Title: Ribosomal protein L38, putative (LDBPK_030240), Leishmania donovani

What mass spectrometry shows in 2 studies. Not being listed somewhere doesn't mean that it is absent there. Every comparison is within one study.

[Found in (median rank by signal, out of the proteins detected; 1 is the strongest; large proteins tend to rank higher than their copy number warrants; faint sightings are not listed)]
cultured cells	#280 of 5800 (2 studies, 270 to 290)

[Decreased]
Leishmania donovani ornithine decarboxylase deletion (del-odc) promastigotes; 24 h putrescine starvation vs putrescine-supplemented 0 h: 1.6-fold (n=3)
Leishmania donovani ornithine decarboxylase deletion (del-odc) promastigotes; 48 h putrescine starvation vs putrescine-supplemented 0 h: 2.7-fold (n=3)
Leishmania donovani spermidine synthase deletion (del-spdsyn) promastigotes; 48 h spermidine starvation vs spermidine-supplemented 0 h: 1.3-fold (n=3)